**Homo sapiens Neurogenic locus notch homolog protein 3 (NOTCH3)**

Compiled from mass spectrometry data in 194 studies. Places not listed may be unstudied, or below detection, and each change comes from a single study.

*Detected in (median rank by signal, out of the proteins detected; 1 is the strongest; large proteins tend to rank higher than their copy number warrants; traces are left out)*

  carotid atherosclerotic plaque  #330 of 4400 (1 study)
  amniotic fluid  #420 of 1800 (1 study)
  urine  #480 of 1700 (6 studies, 210 to 880)
  occipital artery  #850 of 4200 (1 study)
  MDA-MB-468 cells  #1200 of 6700 (3 studies, 410 to 2200)
  temporal artery  #1100 of 4200 (1 study)
  cerebrospinal fluid  #640 of 1300 (5 studies, 210 to 1100)
  blood plasma  #550 of 960 (4 studies, 310 to 730)
  transplanted colon organoids  #1600 of 6700 (1 study)
  germinal vesicle oocytes  #1600 of 6000 (1 study)
  thoracic aorta  #1700 of 6800 (1 study)
  SUP-T1 cells  #1300 of 3100 (1 study)
  lentoid bodies  #2200 of 8700 (1 study)
  D283 Med cells  #2300 of 9600 (1 study)
  H460 cells  #1400 of 3000 (1 study)
  blastocyst  #2000 of 5800 (1 study)
  femoral artery  #1600 of 3600 (1 study)
  RMG-1 cells  #1400 of 2500 (1 study)
  skin  #2000 of 5000 (2 studies, 470 to 3600)
  embryoid bodies  #2400 of 7200 (1 study)
  BT-549 cells  #2500 of 7200 (2 studies, 1800 to 3300)
  aortic smooth muscle cells  #2200 of 5300 (1 study)
  kidney tubular epithelial cells  #3000 of 9200 (1 study)
  skeletal muscle  #2300 of 5100 (1 study)
  synovial fibroblasts  #2500 of 6000 (1 study)
  MRC-5 cells  #2400 of 5900 (1 study)
  prostate tumor orthograft (Homo sapiens with Mus musculus)  #1800 of 3100 (1 study)
  MRC-5 cells (Homo sapiens with Simian adenovirus Y25 with Severe acute respiratory syndrome coronavirus 2)  #2500 of 5900 (1 study)
  hepatic stellate cells  #2700 of 6400 (1 study)
  iPSC-derived cardioids  #2300 of 4600 (1 study)
  valve interstitial cells  #2900 of 7600 (1 study)
  osteoblasts  #2800 of 7100 (1 study)
  bone marrow mesenchymal stromal cells  #2400 of 4800 (2 studies, 2100 to 2700)
  hESC-derived organoids  #3000 of 7200 (1 study)
  colorectal tumor  #3500 of 10000 (1 study)
  pancreatic tumor  #3200 of 8200 (2 studies, 2800 to 3600)
  IMR-90 cells  #3100 of 7500 (1 study)
  head and neck squamous cell carcinoma tumor  #3700 of 9200 (1 study)
  tumor  #3100 of 6200 (1 study)
  induced pluripotent stem cells  #3500 of 7800 (9 studies, middle half 2900 to 4400)
  HMC3 cells  #3700 of 8100 (2 studies, 2400 to 5000)
  iPSC-derived astrocytes (Homo sapiens with JC polyomavirus)  #3600 of 7600 (1 study)
  mesangial cells  #3400 of 6800 (1 study)
  MCF-7 cells  #3700 of 7600 (11 studies, middle half 3200 to 4400)
  hepatocytes  #2700 of 4100 (1 study)
  Hs 578T cells  #3200 of 5800 (1 study)
  HFF-1 cells  #3400 of 6500 (2 studies, 1100 to 5700)
  iPSC-derived neural cells  #3900 of 8300 (1 study)
  neural stem cells  #4000 of 8400 (2 studies, 3900 to 4100)
  urothelial cells  #3800 of 7500 (1 study)
  foreskin fibroblasts  #3700 of 7200 (1 study)
  urothelial cells (Homo sapiens with BK polyomavirus)  #3800 of 7500 (1 study)
  pancreatic duct-like organoids  #3200 of 5200 (2 studies, 2300 to 4100)
  choroid plexus organoids  #3500 of 6300 (1 study)
  dermal fibroblasts  #3600 of 6700 (2 studies, 2800 to 4500)
  MCF7 and T47D cells  #3900 of 7400 (1 study)
  HK-2 cells (Homo sapiens with Severe acute respiratory syndrome coronavirus 2)  #3000 of 4300 (1 study)
  embryonic stem cells  #4300 of 9000 (3 studies, 2100 to 4500)
  astrocytes  #3400 of 5600 (1 study)
  NT2-D1 cells  #3300 of 5000 (1 study)
  HAP1 cells  #3900 of 7100 (1 study)
  cancer cell lines  #4000 of 7300 (1 study)
  astrocytes (Homo sapiens with Severe acute respiratory syndrome coronavirus 2)  #3500 of 5600 (1 study)
  N/TERT-1 keratinocytes  #3900 of 6900 (1 study)
  astrocytes (Homo sapiens with Human immunodeficiency virus 1 with Severe acute respiratory syndrome coronavirus 2)  #3600 of 5600 (1 study)
  organotypic epidermis  #3900 of 6700 (1 study)
  lung  #4800 of 9800 (2 studies, 4400 to 5200)
  Ishikawa cells  #4000 of 6800 (1 study)
  breast tumor  #4100 of 6700 (1 study)
  iPSC-derived cardiac cells  #4200 of 6800 (1 study)
  iPSC-derived cardiomyocytes  #4100 of 6500 (3 studies, 2900 to 4100)
  esophagus  #3900 of 5900 (2 studies, 3800 to 4100)
  TIG-3 cells  #4200 of 6700 (1 study)
  cerebral organoids  #4300 of 6900 (2 studies, 3600 to 5000)
  T47D cells  #4300 of 6900 (1 study)
  bone marrow mesenchymal stem cells  #4400 of 7100 (1 study)
  HCT116 cells  #5000 of 9100 (2 studies)
  A549 cells  #4500 of 7200 (2 studies, 4400 to 4600)
  mesenchymal stem cells  #4400 of 6800 (1 study)
  midbrain organoids  #4300 of 6300 (1 study)
  A549 cells (Homo sapiens with Simian adenovirus Y25 with Severe acute respiratory syndrome coronavirus 2)  #4400 of 6400 (1 study)
  iPSC-derived midbrain progenitor cells  #4500 of 6700 (1 study)
  placenta barrier model  #4700 of 7000 (1 study)
  SH-SY5Y cells  #5400 of 9400 (5 studies, 4100 to 6700)
  pericytes  #4500 of 6500 (1 study)
  breast  #4800 of 7300 (1 study)
  Huh7 cells  #5400 of 9000 (2 studies, 4200 to 6600)
  liver sinusoidal endothelial cells  #4700 of 6800 (1 study)
  U-87 MG cells  #4900 of 7400 (1 study)
  gastric cancer cell lines  #5000 of 7500 (1 study)
  giant cell tumor of bone cells  #4900 of 7000 (1 study)
  HEK293 cells  #6000 of 9900 (2 studies, 4800 to 7200)
  KYSE-270 cells  #5500 of 8300 (1 study)
  SK-MEL-28 cells  #6800 of 11000 (1 study)
  ovarian tumor  #6200 of 8900 (1 study)
  LNCaP cells  #6200 of 8800 (1 study)

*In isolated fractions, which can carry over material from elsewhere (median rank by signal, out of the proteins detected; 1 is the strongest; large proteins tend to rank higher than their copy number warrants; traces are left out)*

  MDA-MB-468 cells, culture medium  #52 of 2400 (1 study)
  pancreatic stellate cells, cell surface  #240 of 1800 (1 study)
  blood plasma, depleted of abundant proteins  #350 of 2600 (2 studies, 260 to 430)
  HEK293 cells, culture medium  #370 of 2500 (1 study)
  iPSC-derived astrocytes, extracellular vesicles  #480 of 3600 (1 study)
  stem cells from human exfoliated deciduous teeth, culture medium  #360 of 2100 (1 study)
  iPSC-derived astrocytes, extracellular vesicles (Homo sapiens with JC polyomavirus)  #500 of 3600 (1 study)
  MCF-7 cells, extracellular vesicles  #400 of 2000 (2 studies, 360 to 450)
  brain microvascular endothelial cells, extracellular vesicles  #390 of 1500 (1 study)
  cerebral cortex, microvessels  #830 of 6100 (1 study)
  ASC52telo cells, extracellular vesicles  #670 of 3700 (1 study)
  HEK293T cells, extracellular vesicles  #730 of 3400 (2 studies, 420 to 1000)
  T47D cells, mitochondria  #580 of 2100 (1 study)

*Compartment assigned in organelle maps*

  plasma membrane  U2OS cells
  nucleus  NCI-H727 cells
  golgi apparatus (UniProt gives cell membrane and nucleus)  HEK293 cells

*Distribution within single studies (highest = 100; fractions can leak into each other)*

  autonomic ganglia cancer cell lines 100, soft tissue cancer cell lines 48, bone cancer cell lines 42, breast cancer cell lines 35, down to haematopoietic and lymphoid cancer cell lines 7
  HCC1187 cells 100, HCC70 cells 93, MCF7 cells 51, LCC2 cells 46, down to HCC1569 cells 27
  HCC1143 cells 100, MDA-MB-157 cells 82, MCF7 cells 77, SUM149PT cells 72, down to CAL-51 cells 38
  MDA-MB-468 cells 100, HCC1599 cells 51, HCC1937 cells 41, MDA-MB-453 cells 40, down to HCC2157 cells 25
  hepatic stellate cells 100, liver sinusoidal endothelial cells 25, hepatocytes 10
  induced pluripotent stem cells 100, HT-29 cells 11, RKO cells 8
  RS4;11 cells cell surface 100
  KARPAS-45 cells 100, DND-41 cells 66, ALL-SIL cells 57, MOLT-14 cells 56, down to NALM-16 cells 6
  MCF7 cells 100, Jurkat cells 32
  NCI-H1437 cells culture medium 100, NCI-H1975 cells culture medium 42, NCI-H23 cells culture medium 11
  fractions of HEK293T cells: REEP5-positive ER membrane vesicles 100, microsomes 72, whole 34
  fractions of HEK293T cells: SEC61b-positive ER membrane vesicles 100, microsomes 59, whole 37

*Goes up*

  human A431 epidermoid carcinoma cells; gefitinib (48 h) vs untreated, both with BCL6 siRNA: 1.4-fold (n=3)
  cultured human cells (FamC set); Torin plus CK2 inhibitor vs Torin alone: 1.3-fold (n=4)
  human Flp-In T-REx HEK293 cells inducibly expressing V5-FLAG-tagged GCase or empty vector; E326K GCase overexpression vs empty vector: 1.3-fold (n=2)
  human HEK293 cells; COX6B1 knockout vs wild type: 1.9-fold (n=3)
  human HEK293 cells; ATP5F1B knockout vs wild type: 4-fold (n=3)
  human HEK293T cells; chronic heat stress 39 °C for 4 days vs 37 °C, wild type: 2.1-fold (n=3)
  human HEK293T cells; chronic heat stress 39 °C for 4 days vs 37 °C, Hsp90α knockout: 1.9-fold (n=3)
  human HEK293T cells; chronic heat stress 39 °C for 4 days vs 37 °C, Hsp90β knockout: 1.7-fold (n=3)
  human Hs578T breast cancer cells; CD44 siRNA knockdown vs control: 1.5-fold (n=3)
  NP-40-soluble fraction of human IMR90 lung fibroblasts; replicative senescent vs proliferative: 1.8-fold (n=4)
  NP-40-soluble fraction of human IMR90 lung fibroblasts; replicative senescent vs proliferative, both ATP-supplemented: 1.7-fold (n=4)
  human IMR90 lung fibroblasts; replicative senescence vs proliferative cells: 1.6-fold (n=4)
  human IMR90 lung fibroblasts; replicative senescence vs proliferative: 1.6-fold (n=4)
  decellularized extracellular matrix deposited by iPSC-derived cardiac fibroblasts; pro-fibrotic conditions (no bFGF, higher seeding density) vs control (bFGF): 2.5-fold (n=3)
  human Ff-I01 iPSCs differentiated into hepatocyte-like cells in 2D culture; day 4 of differentiation vs day 0 iPSCs: 2.3-fold (n=2)
  human Ff-I01 iPSCs differentiated into hepatocyte-like cells in 2D culture; day 7 of differentiation vs day 0 iPSCs: 3-fold (n=3)
  human Ff-I01 iPSCs differentiated into hepatocyte-like cells in 2D culture; day 9 of differentiation vs day 0 iPSCs: 2.5-fold (n=3)
  human Ff-I01 iPSCs differentiated into hepatocyte-like cells in 2D culture; day 11 of differentiation vs day 0 iPSCs: 1.5-fold (n=3)
  human RD embryonal rhabdomyosarcoma cells; STAU1 knockdown vs control: 2.6-fold (n=3)
  human ReNcell neural stem cells differentiated into neurons; day 3 vs day 0 of neuronal induction, 2D culture: 2-fold (n=2)
  human ReNcell neural stem cells differentiated into neurons; day 8 vs day 0 of neuronal induction, 2D culture: 1.7-fold (n=2)
  human ReNcell neural stem cells differentiated into neurons; day 18 vs day 0 of neuronal induction, 2D culture: 1.5-fold (n=2)
  human ReNcell neural stem cells differentiated into neurons; day 18 vs day 0 of neuronal induction, 3D culture: 1.6-fold (n=2)
  human RPE1 cells arrested in G1 with palbociclib; enlarged cells vs contact-inhibited cells, both in palbociclib for 6 days: 1.7-fold (n=3)
  human RWPE-1 benign prostate epithelial cells; KSFM vs MEM culture medium in RWPE-1 cells: 2.1-fold (n=3)

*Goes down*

  conditioned medium of human adipocytes differentiated in culture from adipose-derived stem cells; HSL siRNA knockdown vs control GFP siRNA: 1.8-fold (n=8)
  adrenal gland tissue from children; adrenocortical tumour vs normal adrenal tissue: 1.6-fold (n=32)
  extracellular vesicles isolated from human amniotic fluid; term vs second trimester gestation: 1.9-fold (n=6)
  human Calu-3 cells; SARS-CoV-2 infection (24 h) vs mock: 1.5-fold (n=3)
  brain microvessels isolated from post-mortem human cortex; development group (neonates and infants) vs children and adults: 1.7-fold (n=10)
  cerebrospinal fluid from human patients; subarachnoid hemorrhage vs control: 1.3-fold (n=4)
  human neural stem cells differentiated in culture for 14 days vs human neural stem cells in culture; 14 days of differentiation (PBS) vs undifferentiated: 1.6-fold (n=3)
  adipocytes differentiated in culture from stromal vascular fraction cells of human subcutaneous adipose tissue; rosiglitazone vs solvent control: 1.8-fold (n=7)
  embryoid bodies differentiated from human HS980 embryonic stem cells vs human HS980 embryonic stem cells; embryoid body differentiation vs undifferentiated stem cells: 1.3-fold (n=3)
  human HCT-116 colon cancer cells; CB039 (24 h) vs DMSO: 2.5-fold (n=4)
  human HCT116 cells with auxin-inducible degron-tagged UPF1; auxin-induced UPF1 depletion (15 h) vs DMSO: 1.6-fold (n=5)
  human HCT116 cells with auxin-inducible degron-tagged UPF1; auxin-induced UPF1 depletion (18 h) vs DMSO: 1.8-fold (n=5)
  human HCT116 cells with auxin-inducible degron-tagged UPF1; auxin-induced UPF1 depletion (24 h) vs DMSO: 2-fold (n=4)
  human HEK293T cells; miR-34a vs negative control siRNA: 1.6-fold (n=5)
  human HEK293T cells; abasic-modified miR-34a vs negative control siRNA: 1.4-fold (n=5)
  human embryonic stem cell-derived skeletal muscle myotubes (GENEA016 line) differentiated in culture; testosterone, follistatin and myokine cocktail combined vs untreated: 1.7-fold (n=3)
  human embryonic stem cell-derived skeletal muscle myotubes (GENEA016 line) differentiated in culture; follistatin vs untreated: 1.7-fold (n=3)
  human HMC3 microglial cells; narciclasine (24 h) vs DMSO: 2.7-fold (n=3)
  human HMC3 microglial cells; Torin2 (24 h) vs DMSO: 3.5-fold (n=3)
  proliferative early-passage human IMR90 lung fibroblasts; hydrogen peroxide (2 h, lysed 24 h later) vs untreated: 1.5-fold (n=3)
  induced hepatocytes differentiated from human iPSCs in culture vs human induced pluripotent stem cells; induced hepatocytes vs iPSCs, both control: 4.3-fold (n=5)
  H9 human embryonic stem cells differentiating into induced neurons by NGN2 induction; day 1 vs day 0 of neuronal differentiation: 5.7-fold (n=2)
  H9 human embryonic stem cells differentiating into induced neurons by NGN2 induction; day 2 vs day 0 of neuronal differentiation: 5.3-fold (n=2)
  H9 human embryonic stem cells differentiating into induced neurons by NGN2 induction; day 4 vs day 0 of neuronal differentiation: 3.5-fold (n=2)
  H9 human embryonic stem cells differentiating into induced neurons by NGN2 induction; day 6 vs day 0 of neuronal differentiation: 2.7-fold (n=2); this study has 3 more such comparisons
  human iPSC-derived cells carrying doxycycline-inducible NGN2, cultured feeder-free; day 7 of neuronal induction vs undifferentiated iPSCs: quantified only in iPSC (n=3)
  human iPSC-derived cells carrying doxycycline-inducible NGN2, cultured feeder-free; day 14 of neuronal induction vs undifferentiated iPSCs: 3-fold (n=3)
  small extracellular vesicles from the supernatant of human iPSC-derived astrocytes; TNFα and IL-1β stimulation (14 days) vs unstimulated: 2.2-fold (n=5)
  human induced pluripotent stem cells differentiated into keratinocytes in culture; passage 0 vs day 17 of differentiation: 1.7-fold (n=5)
  human KOLF2.1J iPSCs differentiated into neurons in culture; day 3 of neuronal differentiation vs undifferentiated iPSCs: 2.6-fold (n=5)
  human KOLF2.1J iPSCs differentiated into neurons in culture; day 7 of neuronal differentiation vs undifferentiated iPSCs: 27-fold (n=5)
  human KOLF2.1J iPSCs differentiated into neurons in culture; day 21 of neuronal differentiation vs undifferentiated iPSCs: 39-fold (n=5)
  human KOLF2.1J iPSCs differentiated into neurons in culture; day 28 of neuronal differentiation vs undifferentiated iPSCs: 13-fold (n=5)
  human Jurkat T cells; activation for 18 h vs unstimulated: 2.1-fold (n=3)
  liver tissue from patients with hepatocellular carcinoma; hepatocellular carcinoma tumor vs adjacent non-tumor tissue: 2.7-fold (n=124)
  fresh-frozen tumour tissue from patients with liver or bile duct cancers; hepatocellular carcinoma vs intrahepatic cholangiocarcinoma on normal liver: 11-fold (n=6)
  human LNCaP prostate cancer cells vs human RWPE-1 benign prostate epithelial cells; LNCaP prostate cancer cells vs benign RWPE-1 cells, both in MEM: quantified only in RWPE-1 MEM (n=3)
  membrane proteins from human lung adenocarcinoma cell lines; CL1-5 cell line vs CL1-0 cell line: quantified only in CL1-0 (n=3)
  human MCF7 breast cancer cells; STARD7 shRNA knockdown vs control shRNA: 2.1-fold (n=3)
  human MCF7 breast cancer cells; long-term estrogen-deprived (LTED) vs parental, both serum-starved and unstimulated: 1.6-fold (n=3)
  serum-free culture medium of human MDA-MB-231 breast cancer cells; palbociclib (7 days) vs DMSO: 1.6-fold (n=3)
  extracellular vesicles secreted by human MOLM-14 acute myeloid leukemia cells; 10 nM crenolanib plus 50 nM HPI-1 vs DMSO control: 1.4-fold (n=3)
  primary human myotubes differentiated in culture from skeletal muscle myoblasts in serum-free medium; IGF1 supplementation vs none, day 3 of differentiation: 1.5-fold (n=4)
  primary human myotubes differentiated in culture from skeletal muscle myoblasts in serum-free medium; IGF1 supplementation vs none, day 5 of differentiation: 1.5-fold (n=4)
  human P12-ICHIKAWA T-cell acute lymphoblastic leukemia cells; triciribine (24 h) vs DMSO (24 h): 1.3-fold (n=4)
  conditioned medium of human pancreatic stellate cells; crenolanib vs PDGFB: 1.5-fold (n=3)
  urine of adult people; CKD stage 5 vs healthy controls: 7.2-fold (n=6)
  urine of adult people; CKD stage 5 vs CKD stage 1: 6.2-fold (n=9)

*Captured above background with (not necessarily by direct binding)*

  anti-HA pull-downs from human A549 cells expressing HA-tagged viral proteins; HA-SARS-CoV-2 ORF3 pull-down vs control pull-down: 5.5-fold (n=4)
  PhastID proximity-labeling streptavidin pull-downs from human A549 cells; wild-type KRAS PhastID pull-down vs no-bait control: quantified only in KRAS WT bait (n=3)
  PhastID proximity-labeling streptavidin pull-downs from human A549 cells; KRAS G12C PhastID pull-down vs no-bait control: quantified only in KRAS G12C bait (n=3)
  PhastID proximity-labeling streptavidin pull-downs from human A549 cells; KRAS G12D PhastID pull-down vs no-bait control: quantified only in KRAS G12D bait (n=3)
  PhastID proximity-labeling streptavidin pull-downs from human A549 cells; KRAS G12V PhastID pull-down vs no-bait control: quantified only in KRAS G12V bait (n=3)
  pull-downs with NeutrAvidin beads from lysates of human bone marrow stromal cells; 6psHA pull-down vs biotin alone: quantified only in 6psHA (n=5)
  pull-downs with NeutrAvidin beads from lysates of human bone marrow stromal cells; ppsHA pull-down vs biotin alone: quantified only in ppsHA (n=5)
  pull-downs with NeutrAvidin beads from lysates of human bone marrow stromal cells; heparin pull-down vs biotin alone: quantified only in heparin (n=5)
  biotinylated DNA pull-downs from nuclear extracts of human glioblastoma stem cells; IQGAP3 promoter region 1 DNA pull-down vs control pull-down: 7.7-fold (n=2)
  biotinylated DNA pull-downs from nuclear extracts of human glioblastoma stem cells; IQGAP3 promoter region 2 DNA pull-down vs control pull-down: 12-fold (n=2)
  anti-FLAG pull-downs from human HEK293T cells; FLAG-SCRIB pull-down vs control pull-down: 36-fold (n=9)
  anti-FLAG Virotrap particle pull-downs from human HEK293T cells; mature ISG15 bait vs eDHFR bait, both with interferon-α for 24 h: quantified only in ISG15 + IFN (n=4)
  cell surface of human 293T cells; biotinylated glycoproteins vs non-biotinylated background, parental cells: 45-fold (n=4)
  cell surface of human 293T cells; biotinylated glycoproteins vs non-biotinylated background, TECPR2 mutant cells: 61-fold (n=4)
  streptavidin pull-downs of cell-surface proximity-labelled human MEL562 melanoma cells; TLR7 probe vs IgG control: quantified only in TLR7 probe (n=3)
  streptavidin pull-downs of biotinylated proteins from human MRC-5/hTERT lung fibroblasts expressing TurboID fusions; TYK2-TurboID vs TurboID-GFP-NES, no IFN-α2: quantified only in TYK2 0 min (n=3)
  streptavidin pull-downs of biotinylated proteins from human MRC-5/hTERT lung fibroblasts expressing TurboID fusions; TYK2-TurboID vs TurboID-GFP-NES, both with IFN-α2 for 120 min: quantified only in TYK2 120 min (n=3)

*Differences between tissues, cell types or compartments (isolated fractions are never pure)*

  Homo sapiens; primary adipocytes vs stromal vascular fraction: 3.4-fold higher (n=7)
  guanidine-HCl extracts of thoracic aortic aneurysm tissue from patients; anion exchange late peak vs protein extract: 3.3-fold higher (n=4)
  small extracellular vesicles from human cardiac progenitor cell cultures, SEC-separated; P1 vs P2 subpopulation: 2-fold lower (n=4)
  Homo sapiens cerebrospinal fluid; extracellular vesicles vs input CSF: 5.4-fold higher (n=2, technical repeats)
  Homo sapiens; fibroblasts vs iPSCs: 1.7-fold lower (n=3)
  Homo sapiens foreskin fibroblasts; nuclear vs cytoplasmic fraction, mock-infected: 9.2-fold higher (n=3)
  human HEK293T cells expressing cleavable epitope-tagged REEP5; microsomes vs cell lysate: 2-fold higher (n=3)
  human HEK293T cells expressing cleavable epitope-tagged SEC61b; microsomes vs cell lysate: 1.5-fold higher (n=3)
  Homo sapiens; hepatic stellate cells vs hepatocytes: 10-fold higher (n=3)
  Homo sapiens; HT-29 cells vs iPSCs: 8.4-fold lower (n=3)
  serum-free conditioned medium of human MRC5 lung fibroblasts; extracellular vesicle fraction vs soluble factor fraction: 3.8-fold lower (n=5)
  Homo sapiens; RKO cells vs iPSCs: 13-fold lower (n=3)
  Homo sapiens cell surface; RS4;11 B-ALL cells vs EBV B lymphoblastoid cells: quantified only in RS4;11 (n=3)

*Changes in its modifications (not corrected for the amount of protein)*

  S2032 phosphorylation (Q9UM47): human ML-1 cells; 10% serum (10 min) vs untreated: 4.5-fold lower (n=4)
  S2100 phosphorylation (Q9UM47): human ML-1 cells; 10% serum (10 min) vs untreated: 2.2-fold higher (n=4)